Bacillus subtilis yitJ (Bifunctional homocysteine S-methyltransferase/5,10-methylenetetrahydrofolate reductase)

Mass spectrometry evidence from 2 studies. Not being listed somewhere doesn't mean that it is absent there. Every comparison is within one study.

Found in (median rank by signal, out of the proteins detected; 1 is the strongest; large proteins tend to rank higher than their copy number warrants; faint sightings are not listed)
• pellicle biofilm — no. 76 of 2500 (1 study)

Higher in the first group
• pellicle biofilm of Bacillus subtilis NCIB 3610 | 20 h vs 8 h of biofilm growth | 1.6-fold (n=3)

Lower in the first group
• Bacillus subtilis cultures grown in LB medium at 37 °C | ymcA deletion vs wild type, before heat shock | 7.5-fold (n=3)
• Bacillus subtilis cultures grown in LB medium at 37 °C | ymcA deletion vs wild type, 60 min after shift to 54 °C | 6.5-fold (n=3)